**LOC103911589, Uncharacterized LOC103911589 in Danio rerio [A0A0G2KSF3]**

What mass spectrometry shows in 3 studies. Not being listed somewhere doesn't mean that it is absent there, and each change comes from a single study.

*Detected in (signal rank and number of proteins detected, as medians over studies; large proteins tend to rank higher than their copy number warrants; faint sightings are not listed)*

- embryo: no. 1300 of 3800 (1 study)
- PAC2 cells: no. 3800 of 6400 (1 study)
- larval trunk: no. 4600 of 6800 (1 study)